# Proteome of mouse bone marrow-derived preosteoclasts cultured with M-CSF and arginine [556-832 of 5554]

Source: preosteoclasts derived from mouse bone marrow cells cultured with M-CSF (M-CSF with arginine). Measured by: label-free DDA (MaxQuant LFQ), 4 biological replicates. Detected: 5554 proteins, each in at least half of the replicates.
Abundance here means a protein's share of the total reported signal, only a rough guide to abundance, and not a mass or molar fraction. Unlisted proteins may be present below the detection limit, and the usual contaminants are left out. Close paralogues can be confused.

556. Arhgap1 (Rho GTPase-activating protein 1); 410 ppm
557. Arsb (Arylsulfatase B); 410 ppm
558. Ndufs1 (NADH-ubiquinone oxidoreductase 75 kDa subunit, mitochondrial); 410 ppm
559. Hnrnpf (Heterogeneous nuclear ribonucleoprotein F); 410 ppm
560. Ube2i (SUMO-conjugating enzyme UBC9); 410 ppm
561. Ilk (Scaffold protein ILK); 400 ppm
562. Lgals3bp (Galectin-3-binding protein); 400 ppm
563. Mapk14 (Mitogen-activated protein kinase 14); 400 ppm
564. Kif5b (Kinesin-1 heavy chain); 400 ppm
565. Swap70 (Switch-associated protein 70); 400 ppm
566. Cpne3 (Copine-3); 400 ppm
567. Ear6 (Ear6 protein); 400 ppm
568. Prkcsh (Glucosidase 2 subunit beta); 400 ppm
569. Ctsc (Dipeptidyl peptidase 1); 400 ppm
570. Aco1 (Cytoplasmic aconitate hydratase); 400 ppm
571. Eif3f (Eukaryotic translation initiation factor 3 subunit F); 400 ppm
572. Pygb (Glycogen phosphorylase, brain form); 400 ppm
573. Hnrnpc (Heterogeneous nuclear ribonucleoproteins C1/C2); 390 ppm
574. Adh5 (Alcohol dehydrogenase class-3); 390 ppm
575. Snu13 (NHP2-like protein 1); 390 ppm
576. Hpcal1/Hpca (Hippocalcin-like protein 1); 390 ppm
577. Gltp (Glycolipid transfer protein); 390 ppm
578. Sdhb (Succinate dehydrogenase [ubiquinone] iron-sulfur subunit, mitochondrial); 390 ppm
579. Psmb1 (Proteasome subunit beta type-1); 390 ppm
580. Sacm1l (Phosphatidylinositol-3-phosphatase SAC1); 390 ppm
581. Gcn1 (Stalled ribosome sensor GCN1); 390 ppm
582. St13 (Hsc70-interacting protein); 390 ppm
583. Mars1 (Methionine--tRNA ligase, cytoplasmic); 390 ppm
584. Atp5pb (ATP synthase peripheral stalk subunit b, mitochondrial); 390 ppm
585. Prkar1a (cAMP-dependent protein kinase type I-alpha regulatory subunit); 390 ppm
586. Farsb (Phenylalanine--tRNA ligase beta subunit); 390 ppm
587. Etfb (Electron transfer flavoprotein subunit beta); 390 ppm
588. Dpp3 (Dipeptidyl peptidase 3); 380 ppm
589. Acadl (Long-chain specific acyl-CoA dehydrogenase, mitochondrial); 380 ppm
590. Atp1b3 (Sodium/potassium-transporting ATPase subunit beta-3); 380 ppm
591. Padi4 (Protein-arginine deiminase type-4); 380 ppm
592. Etf1 (Eukaryotic peptide chain release factor subunit 1); 380 ppm
593. Ddx1 (ATP-dependent RNA helicase DDX1); 380 ppm
594. Rpl36 (Large ribosomal subunit protein eL36); 380 ppm
595. Ckap4 (Cytoskeleton-associated protein 4); 380 ppm
596. Sf3b1 (Splicing factor 3B subunit 1); 380 ppm
597. Cycs (Cytochrome c, somatic); 380 ppm
598. Trim28 (Transcription intermediary factor 1-beta); 380 ppm
599. Mthfd1l (Monofunctional C1-tetrahydrofolate synthase, mitochondrial); 380 ppm
600. Aars1 (Alanine--tRNA ligase, cytoplasmic); 380 ppm
601. Hsd17b11 (Estradiol 17-beta-dehydrogenase 11); 380 ppm
602. Psmb8 (Proteasome subunit beta type-8); 380 ppm
603. Bin1 (Myc box-dependent-interacting protein 1); 370 ppm
604. Eif3e (Eukaryotic translation initiation factor 3 subunit E); 370 ppm
605. Tmem43 (Transmembrane protein 43); 370 ppm
606. Sqor (Sulfide:quinone oxidoreductase, mitochondrial); 370 ppm
607. Sec61a1 (Protein transport protein Sec61 subunit alpha isoform 1); 370 ppm
608. Ezr (Ezrin); 370 ppm
609. Arhgap45 (Rho GTPase-activating protein 45); 370 ppm
610. Rpl19 (Large ribosomal subunit protein eL19); 370 ppm
611. Naa15 (N-alpha-acetyltransferase 15, NatA auxiliary subunit); 370 ppm
612. Rpl27 (Large ribosomal subunit protein eL27); 360 ppm
613. Bcat2 (Branched-chain-amino-acid aminotransferase, mitochondrial); 360 ppm
614. Srsf1 (Serine/arginine-rich splicing factor 1); 360 ppm
615. Isg15 (Ubiquitin-like protein ISG15); 360 ppm
616. Prpf19 (Pre-mRNA-processing factor 19); 360 ppm
617. Eif4g1 (Eukaryotic translation initiation factor 4 gamma 1); 360 ppm
618. Anxa11 (Annexin A11); 360 ppm
619. Macf1 (Microtubule-actin cross-linking factor 1, isoforms 1/2/3/4); 360 ppm
620. Plbd1 (Phospholipase B-like 1); 360 ppm
621. Rcc2 (Protein RCC2); 360 ppm
622. Atp5f1c (ATP synthase F(1) complex subunit gamma, mitochondrial); 360 ppm
623. Rtcb (RNA-splicing ligase RtcB homolog); 360 ppm
624. Hmox1 (Heme oxygenase 1); 350 ppm
625. Psmc1 (26S proteasome regulatory subunit 4); 350 ppm
626. Top2b (DNA topoisomerase 2-beta); 350 ppm
627. Rps15 (Small ribosomal subunit protein uS19); 350 ppm
628. Pdha1 (Pyruvate dehydrogenase E1 component subunit alpha, somatic form, mitochondrial); 350 ppm
629. Sec23b (Protein transport protein Sec23B); 350 ppm
630. Arf4 (ADP-ribosylation factor 4); 350 ppm
631. Scpep1 (Retinoid-inducible serine carboxypeptidase); 350 ppm
632. Dhrs1 (Dehydrogenase/reductase SDR family member 1); 350 ppm
633. Adss1 (Adenylosuccinate synthetase isozyme 1); 350 ppm
634. Lasp1 (LIM and SH3 domain protein 1); 350 ppm
635. Tecr (Very-long-chain enoyl-CoA reductase); 350 ppm
636. Pebp1 (Phosphatidylethanolamine-binding protein 1); 350 ppm
637. Slc25a24 (Mitochondrial adenyl nucleotide antiporter SLC25A24); 350 ppm
638. Manba (Beta-mannosidase); 340 ppm
639. Pgm1 (Phosphoglucomutase-1); 340 ppm
640. Blmh (Bleomycin hydrolase); 340 ppm
641. Chd4 (Chromodomain-helicase-DNA-binding protein 4); 340 ppm
642. Npc1 (NPC intracellular cholesterol transporter 1); 340 ppm
643. Impa1 (Inositol monophosphatase 1); 340 ppm
644. Septin2 (Septin-2); 340 ppm
645. Usp14 (Ubiquitin carboxyl-terminal hydrolase 14); 340 ppm
646. Clta (Clathrin light chain A); 340 ppm
647. Hnrnpul1 (Heterogeneous nuclear ribonucleoprotein U-like protein 1); 340 ppm
648. Dlat (Dihydrolipoyllysine-residue acetyltransferase component of pyruvate dehydrogenase complex, mitochondrial); 340 ppm
649. Erap1 (Endoplasmic reticulum aminopeptidase 1); 340 ppm
650. Smarca5 (SWI/SNF-related matrix-associated actin-dependent regulator of chromatin subfamily A member 5); 340 ppm
651. Banf1 (Barrier-to-autointegration factor); 340 ppm
652. Ass1 (Argininosuccinate synthase); 340 ppm
653. Prmt1 (Protein arginine N-methyltransferase 1); 340 ppm
654. Idh3b (Isocitrate dehydrogenase); 330 ppm
655. Aldh3b1 (Aldehyde dehydrogenase family 3 member B1); 330 ppm
656. Rpl27a (Large ribosomal subunit protein uL15); 330 ppm
657. Dnpep (Aspartyl aminopeptidase); 330 ppm
658. Psat1 (Phosphoserine aminotransferase); 330 ppm
659. Gns (N-acetylglucosamine-6-sulfatase); 330 ppm
660. Osbpl8 (Oxysterol-binding protein-related protein 8); 330 ppm
661. Pak2 (Serine/threonine-protein kinase PAK 2); 330 ppm
662. Rab10 (Ras-related protein Rab-10); 330 ppm
663. Gars1 (Glycine--tRNA ligase); 330 ppm
664. Eef1b (Elongation factor 1-beta); 330 ppm
665. Ap2a1 (AP-2 complex subunit alpha-1); 330 ppm
666. Txndc5 (Thioredoxin domain-containing protein 5); 330 ppm
667. Adk (Adenosine kinase); 330 ppm
668. Vdac3 (Non-selective voltage-gated ion channel VDAC3); 330 ppm
669. Glrx3 (Glutaredoxin-3); 330 ppm
670. Fen1 (Flap endonuclease 1); 330 ppm
671. Arl8b (ADP-ribosylation factor-like protein 8B); 330 ppm
672. Rigi (Antiviral innate immune response receptor RIG-I); 330 ppm
673. Mpp1 (55 kDa erythrocyte membrane protein); 330 ppm
674. Grb2 (Growth factor receptor-bound protein 2); 330 ppm
675. Ola1 (Obg-like ATPase 1); 330 ppm
676. Bzw1 (eIF5-mimic protein 2); 320 ppm
677. Rpl23 (Large ribosomal subunit protein uL14); 320 ppm
678. Glod4 (Glyoxalase domain-containing protein 4); 320 ppm
679. Tpp1 (Tripeptidyl-peptidase 1); 320 ppm
680. Stt3a (Dolichyl-diphosphooligosaccharide--protein glycosyltransferase subunit STT3A); 320 ppm
681. Naga (Alpha-N-acetylgalactosaminidase); 320 ppm
682. Septin9 (Septin-9); 320 ppm
683. Ap1g1 (AP-1 complex subunit gamma-1); 320 ppm
684. Yars1 (Tyrosine--tRNA ligase, cytoplasmic); 320 ppm
685. Farsa (Phenylalanine--tRNA ligase alpha subunit); 320 ppm
686. Vapa (Vesicle-associated membrane protein-associated protein A); 320 ppm
687. Washc5 (WASH complex subunit 5); 320 ppm
688. Reep5 (Receptor expression-enhancing protein 5); 320 ppm
689. Huwe1 (E3 ubiquitin-protein ligase HUWE1); 320 ppm
690. Atl3 (Atlastin-3); 320 ppm
691. Ddx17 (Probable ATP-dependent RNA helicase DDX17); 320 ppm
692. Psmd5 (26S proteasome non-ATPase regulatory subunit 5); 320 ppm
693. Lap3 (Cytosol aminopeptidase); 320 ppm
694. Anxa7 (Annexin A7); 320 ppm
695. Smc3 (Structural maintenance of chromosomes protein 3); 320 ppm
696. Ankfy1 (Rabankyrin-5); 320 ppm
697. B2m (Beta-2-microglobulin); 320 ppm
698. Marcks (Myristoylated alanine-rich C-kinase substrate); 320 ppm
699. Gart (Trifunctional purine biosynthetic protein adenosine-3); 320 ppm
700. Diaph1 (Protein diaphanous homolog 1); 320 ppm
701. Acsl4 (Long-chain-fatty-acid--CoA ligase 4); 320 ppm
702. Bpgm (Bisphosphoglycerate mutase); 320 ppm
703. Chmp4b (Charged multivesicular body protein 4b); 320 ppm
704. Psmd8 (26S proteasome non-ATPase regulatory subunit 8); 310 ppm
705. Kctd12 (BTB/POZ domain-containing protein KCTD12); 310 ppm
706. Prkaca (cAMP-dependent protein kinase catalytic subunit alpha); 310 ppm
707. Cox6c (Cytochrome c oxidase subunit 6C); 310 ppm
708. Lypla2 (Acyl-protein thioesterase 2); 310 ppm
709. Pitrm1 (Presequence protease, mitochondrial); 310 ppm
710. Selenbp1/Selenbp2 (Methanethiol oxidase); 310 ppm
711. Ethe1 (Persulfide dioxygenase ETHE1, mitochondrial); 310 ppm
712. Strap (Serine-threonine kinase receptor-associated protein); 310 ppm
713. Pfas (Phosphoribosylformylglycinamidine synthase); 310 ppm
714. Elane (Neutrophil elastase); 310 ppm
715. Actr1a (Alpha-centractin); 310 ppm
716. Hnrnpa1 (Heterogeneous nuclear ribonucleoprotein A1); 310 ppm
717. Idh3a (Isocitrate dehydrogenase [NAD] subunit alpha, mitochondrial); 310 ppm
718. Gnb2 (Guanine nucleotide-binding protein G(I)/G(S)/G(T) subunit beta-2); 310 ppm
719. Erp44 (Endoplasmic reticulum resident protein 44); 310 ppm
720. Ddx21 (Nucleolar RNA helicase 2); 310 ppm
721. Galns (N-acetylgalactosamine-6-sulfatase); 310 ppm
722. Rps27l (Small ribosomal subunit protein eS27-like); 310 ppm
723. Ruvbl2 (RuvB-like 2); 310 ppm
724. Psmb2 (Proteasome subunit beta type-2); 310 ppm
725. Eloc (Elongin-C); 310 ppm
726. Srrt (Serrate RNA effector molecule homolog); 300 ppm
727. Sri (Sorcin); 300 ppm
728. Sucla2 (Succinate--CoA ligase [ADP-forming] subunit beta, mitochondrial); 300 ppm
729. Stxbp2 (Syntaxin-binding protein 2); 300 ppm
730. Rap1gds1 (Rap1 GTPase-GDP dissociation stimulator 1); 300 ppm
731. Cd14 (Monocyte differentiation antigen CD14); 300 ppm
732. Thbs1 (Thrombospondin-1); 300 ppm
733. Sp100 (Nuclear autoantigen Sp-100); 300 ppm
734. Rpl37a (Large ribosomal subunit protein eL43); 300 ppm
735. Sh3bgrl (Adapter Sh3bgrl); 300 ppm
736. Tlr13 (Toll-like receptor 13); 300 ppm
737. Nucb1 (Nucleobindin-1); 300 ppm
738. Ugp2 (UTP--glucose-1-phosphate uridylyltransferase); 300 ppm
739. Supt16h (FACT complex subunit SPT16); 300 ppm
740. Stk4 (Serine/threonine-protein kinase 4); 300 ppm
741. Pfkp (ATP-dependent 6-phosphofructokinase, platelet type); 300 ppm
742. Kars1 (Lysine--tRNA ligase); 300 ppm
743. Prtn3 (Myeloblastin); 300 ppm
744. Srsf7 (Serine/arginine-rich splicing factor 7); 300 ppm
745. Ide (Insulin-degrading enzyme); 300 ppm
746. Ruvbl1 (RuvB-like 1); 300 ppm
747. Ptbp3 (Polypyrimidine tract-binding protein 3); 300 ppm
748. Psmd12 (26S proteasome non-ATPase regulatory subunit 12); 300 ppm
749. Slc25a12 (Electrogenic aspartate/glutamate antiporter SLC25A12, mitochondrial); 300 ppm
750. Csf1r (Macrophage colony-stimulating factor 1 receptor); 300 ppm
751. Lnpep (Leucyl-cystinyl aminopeptidase); 290 ppm
752. Celf2 (CUGBP Elav-like family member 2); 290 ppm
753. Tardbp (TAR DNA-binding protein 43); 290 ppm
754. Pck2 (Phosphoenolpyruvate carboxykinase [GTP], mitochondrial); 290 ppm
755. Gpd2 (Glycerol-3-phosphate dehydrogenase, mitochondrial); 290 ppm
756. Acadvl (Very long-chain specific acyl-CoA dehydrogenase, mitochondrial); 290 ppm
757. Lman2 (Vesicular integral-membrane protein VIP36); 290 ppm
758. Gba1 (Lysosomal acid glucosylceramidase); 290 ppm
759. Ssrp1 (FACT complex subunit SSRP1); 290 ppm
760. Eif3i (Eukaryotic translation initiation factor 3 subunit I); 290 ppm
761. Cpsf6 (Cleavage and polyadenylation specificity factor subunit 6); 290 ppm
762. G3bp1 (Ras GTPase-activating protein-binding protein 1); 290 ppm
763. Elavl1 (ELAV-like protein 1); 290 ppm
764. Acadm (Medium-chain specific acyl-CoA dehydrogenase, mitochondrial); 290 ppm
765. Psma2 (Proteasome subunit alpha type-2); 290 ppm
766. Atp5mf (ATP synthase F(0) complex subunit f, mitochondrial); 290 ppm
767. Psmb4 (Proteasome subunit beta type-4); 290 ppm
768. Myl12b (Myosin regulatory light chain 12B); 290 ppm
769. Psmb7 (Proteasome subunit beta type-7); 290 ppm
770. Afg2a (ATPase family gene 2 protein homolog A); 290 ppm
771. Rpl29 (Large ribosomal subunit protein eL29); 290 ppm
772. Nans (N-acetylneuraminate-9-phosphate synthase); 290 ppm
773. Sf3a1 (Splicing factor 3A subunit 1); 290 ppm
774. Sars1 (Serine--tRNA ligase, cytoplasmic); 280 ppm
775. Itgal (Integrin alpha-L); 280 ppm
776. Bcap31 (B-cell receptor-associated protein 31); 280 ppm
777. Rsu1 (Ras suppressor protein 1); 280 ppm
778. Rac2 (Ras-related C3 botulinum toxin substrate 2); 280 ppm
779. Cd48 (CD48 antigen); 280 ppm
780. Glo1 (Lactoylglutathione lyase); 280 ppm
781. Nop58 (Nucleolar protein 58); 280 ppm
782. Fkbp4 (Peptidyl-prolyl cis-trans isomerase FKBP4); 280 ppm
783. Cab39 (Calcium-binding protein 39); 280 ppm
784. Get3 (ATPase GET3); 280 ppm
785. Prcp (Lysosomal Pro-X carboxypeptidase); 280 ppm
786. Fis1 (Mitochondrial fission 1 protein); 280 ppm
787. Atp5if1 (ATPase inhibitor, mitochondrial); 280 ppm
788. Hmox2 (Heme oxygenase 2); 280 ppm
789. Wars1 (Tryptophan--tRNA ligase, cytoplasmic); 280 ppm
790. Pyhin1/Ifi214 (Pyrin and HIN domain-containing protein 1); 280 ppm
791. Acot9/Acot10 (Acyl-coenzyme A thioesterase 9, mitochondrial); 280 ppm
792. Me2 (NAD-dependent malic enzyme, mitochondrial); 280 ppm
793. Gmfb (Glia maturation factor beta); 280 ppm
794. Psmb3 (Proteasome subunit beta type-3); 280 ppm
795. Dynll1 (Dynein light chain 1, cytoplasmic); 280 ppm
796. Upf1 (Regulator of nonsense transcripts 1); 280 ppm
797. Gm20431 (Predicted gene 20431); 280 ppm
798. Eif5b (Eukaryotic translation initiation factor 5B); 280 ppm
799. Vps4b (Vacuolar protein sorting-associated protein 4B); 280 ppm
800. Capza2 (F-actin-capping protein subunit alpha-2); 280 ppm
801. Atp5pf (ATP synthase peripheral stalk subunit F6, mitochondrial); 280 ppm
802. Glb1 (Beta-galactosidase); 280 ppm
803. Mmp9 (Matrix metalloproteinase-9); 280 ppm
804. Septin11 (Septin-11); 280 ppm
805. Fcgr1 (High affinity immunoglobulin gamma Fc receptor I); 280 ppm
806. Hcls1 (Hematopoietic lineage cell-specific protein); 280 ppm
807. Ptpa (Serine/threonine-protein phosphatase 2A activator); 270 ppm
808. Kcnab2 (Voltage-gated potassium channel subunit beta-2); 270 ppm
809. Pcyox1 (Prenylcysteine oxidase 1); 270 ppm
810. Atg7 (Ubiquitin-like modifier-activating enzyme ATG7); 270 ppm
811. Ap1m1 (AP-1 complex subunit mu-1); 270 ppm
812. Washc4 (WASH complex subunit 4); 270 ppm
813. Rab8a (Ras-related protein Rab-8A); 270 ppm
814. Rdx (Radixin); 270 ppm
815. Hars1 (Histidine--tRNA ligase, cytoplasmic); 270 ppm
816. Acp2 (Lysosomal acid phosphatase); 270 ppm
817. Hmgn2 (Non-histone chromosomal protein HMG-17); 270 ppm
818. Sod2 (Superoxide dismutase [Mn], mitochondrial); 270 ppm
819. Oas1a (2'-5'-oligoadenylate synthase 1A); 270 ppm
820. Arhgef1 (Rho guanine nucleotide exchange factor 1); 270 ppm
821. Cbr1 (Carbonyl reductase [NADPH] 1); 270 ppm
822. Pcbp2 (Poly(rC)-binding protein 2); 270 ppm
823. Rpl24 (Large ribosomal subunit protein eL24); 270 ppm
824. Gspt1 (Eukaryotic peptide chain release factor GTP-binding subunit ERF3A); 270 ppm
825. Cox5a (Cytochrome c oxidase subunit 5A, mitochondrial); 270 ppm
826. Snrpd3 (Small nuclear ribonucleoprotein Sm D3); 270 ppm
827. Ptges3 (Prostaglandin E synthase 3); 270 ppm
828. Suclg1 (Succinate--CoA ligase [ADP/GDP-forming] subunit alpha, mitochondrial); 270 ppm
829. Tm9sf3 (Transmembrane 9 superfamily member 3); 270 ppm
830. Mapkapk2 (MAP kinase-activated protein kinase 2); 270 ppm
831. Rab8b (Ras-related protein Rab-8B); 270 ppm
832. Sec31a (Protein transport protein Sec31A); 270 ppm